Molybdopterin biosynthesis MoeB protein (moeB) in Pseudomonas aeruginosa

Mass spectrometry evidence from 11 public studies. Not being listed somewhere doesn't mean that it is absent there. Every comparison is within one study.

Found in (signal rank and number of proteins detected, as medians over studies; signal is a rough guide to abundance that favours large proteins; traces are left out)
cultured cells (Pseudomonas aeruginosa with Pseudomonas phage WCHPA-P1) | #1300 of 3400 (1 study)
cultured cells | #1600 of 3300 (9 studies, middle half 1500 to 1800)
cultured cells (Pseudomonas aeruginosa with Pseudomonas phage phiKZ) | #1600 of 3000 (2 studies, 1500 to 1700)